== SHM2 Serine hydroxymethyltransferase, cytosolic in Saccharomyces cerevisiae [P37291] ==

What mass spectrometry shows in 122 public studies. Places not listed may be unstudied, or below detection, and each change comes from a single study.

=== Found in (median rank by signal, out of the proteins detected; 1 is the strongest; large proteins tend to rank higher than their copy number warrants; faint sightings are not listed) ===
meiotic cells [rank 56 of 2600 (1 study)]
cultured cells [rank 88 of 2600 (99 studies, middle half 40 to 150)]
colonies [rank 150 of 2500 (1 study)]
yeast bread (Triticum aestivum with Saccharomyces cerevisiae) [rank 240 of 1400 (1 study)]

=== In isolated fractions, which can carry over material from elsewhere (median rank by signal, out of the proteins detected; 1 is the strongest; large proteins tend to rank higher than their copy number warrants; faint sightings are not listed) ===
cultured cells, crude membranes [rank 56 of 3500 (1 study)]
cultured cells, vacuoles [rank 64 of 1600 (4 studies, 44 to 340)]
cultured cells, soluble fraction [rank 130 of 2200 (4 studies, 91 to 180)]
cultured cells, 78,000 g pellet [rank 140 of 2800 (1 study)]
cultured cells, 24,000 g pellet [rank 200 of 3400 (1 study)]
cultured cells, cytosol [rank 180 of 2600 (1 study)]
cultured cells, monosome fraction F1 [rank 120 of 1000 (1 study)]
cultured cells, insoluble fraction [rank 210 of 3000 (2 studies, 150 to 280)]
cultured cells, polysome fraction F2 (disomes) [rank 130 of 920 (1 study)]
cultured cells, 12,000 g pellet [rank 260 of 3600 (1 study)]
cultured cells, polysome fraction F4 [rank 140 of 810 (1 study)]
cultured cells, heavy polysome fraction F5 [rank 130 of 680 (1 study)]
cultured cells, polysome fraction F3 [rank 140 of 840 (1 study)]
cultured cells, mitochondria [rank 290 of 3000 (3 studies, 160 to 570)]
cultured cells, nucleus [rank 330 of 3400 (2 studies, 310 to 350)]
cultured cells, 6,000 g pellet [rank 360 of 4000 (1 study)]
cultured cells, 3,000 g pellet [rank 360 of 3900 (1 study)]
cultured cells, 1,000 g pellet [rank 360 of 3900 (1 study)]
cultured cells, chromatin [rank 500 of 4300 (2 studies, 450 to 550)]
cultured cells, ribosomes [rank 490 of 1900 (1 study)]
cultured cells, vacuolar membrane [rank 730 of 2600 (1 study)]

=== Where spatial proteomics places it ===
cytosol [yeast cells]

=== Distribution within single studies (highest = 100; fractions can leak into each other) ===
fractions of cultured cells: whole 100, crude membranes 93, ER membranes, Rtn1 immunoisolation 22, carbonate-washed membranes 10
fractions of cultured cells: 100 kDa filter retentate 100, 50 kDa filter retentate 64, 30 kDa filter retentate 6
fractions of cultured cells: 78,000 g pellet 100, cytosol 80, 24,000 g pellet 50, 3,000 g pellet 41, down to 6,000 g pellet 33

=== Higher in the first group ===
24 h vs start of fermentation [Saccharomyces cerevisiae yeast cells in beer fermentation]: 4.8x (n=2)
two-compartment scale-down system with glucose gradients vs single well-mixed chemostat [glucose-limited chemostat cultures of Saccharomyces cerevisiae CEN.PK113-7D]: 1.6x (n=18)
Zeocin vs untreated, in wild-type cells [chromatin fraction of alpha-factor G1-arrested Saccharomyces cerevisiae cells]: 1.5x (n=3)
42 °C for 60 min vs 25 °C, Hsf1-depleted Msn2/4-deleted cells [Saccharomyces cerevisiae cells]: 2.3x (n=3)
37 °C for 60 min vs 25 °C, Hsf1-depleted Msn2/4-deleted cells [Saccharomyces cerevisiae cells]: 1.7x (n=3)
Hsf1 depletion with Msn2/Msn4 deletion vs wild type, at 37 °C for 60 min [Saccharomyces cerevisiae cells]: 1.6x (n=3)
ubc4 deletion vs wild type [exponentially growing Saccharomyces cerevisiae W303 cells in YEPD medium at 25 °C]: 1.5x (n=3)
3D printed PLA matrix in static culture vs static culture without matrix [Saccharomyces cerevisiae yeast cells grown in YPD medium]: 1.8x (n=3)
41°C for 4 h vs 25°C, in wild-type [Saccharomyces cerevisiae BY4741 cells grown in YPD]: 2.6x (n=3)
pho81 deletion vs wild type, both under phosphate starvation [Saccharomyces cerevisiae W303-derived yeast cells]: 1.5x (n=3)
prior heat shock vs no heat shock, 1 h glucose starvation [haploid Saccharomyces cerevisiae cells grown in SCD medium]: 1.9x (n=4)

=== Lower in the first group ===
tunicamycin (4 h) vs untreated [wild-type Saccharomyces cerevisiae cells grown in SCD medium]: 1.5x (n=4)

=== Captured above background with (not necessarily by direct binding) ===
GFP-Psf2 pull-down vs untagged control, hydroxyurea-arrested S phase [anti-GFP pull-downs from Saccharomyces cerevisiae cells]: 2.1x (n=3)

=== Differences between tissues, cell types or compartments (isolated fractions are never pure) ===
pellet vs supernatant fraction, unstressed [high-speed sedimentation fractions of cross-linked lysate of Saccharomyces cerevisiae cells expressing Myc-tagged Tpk3]: 4.3x lower (n=3)
Elo3-isolated ER membranes vs whole cell lysate [Saccharomyces cerevisiae cells expressing Elo3 bait grown in SCD complete medium]: 8.5x lower (n=3)
Rtn1-isolated ER membranes vs whole cell lysate [Saccharomyces cerevisiae cells expressing Rtn1 bait grown in SCD complete medium]: 6.7x lower (n=3)

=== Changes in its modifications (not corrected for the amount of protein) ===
S15 phosphorylation (P37291): starvation vs exponential growth [Saccharomyces cerevisiae BY4741 cells]: 11x higher (n=2)
S26 phosphorylation (P37291): starvation vs exponential growth [Saccharomyces cerevisiae BY4741 cells]: 7.6x higher (n=2)
S331 phosphorylation (P37291): nitrogen starvation vs exponential growth, wild type [Saccharomyces cerevisiae wild-type cells grown in synthetic dextrose complete medium]: 2.6x higher (n=6)
S385 phosphorylation (P37291): 8 days of starvation vs exponential growth, both untreated [Saccharomyces cerevisiae cells grown in SD medium]: quantified only in day 8 untreated (n=3)
S6 phosphorylation (P37291): starvation vs exponential growth [Saccharomyces cerevisiae BY4741 cells]: 4x higher (n=2)
T20 phosphorylation (P37291): starvation vs exponential growth [Saccharomyces cerevisiae BY4741 cells]: 1.6x higher (n=2)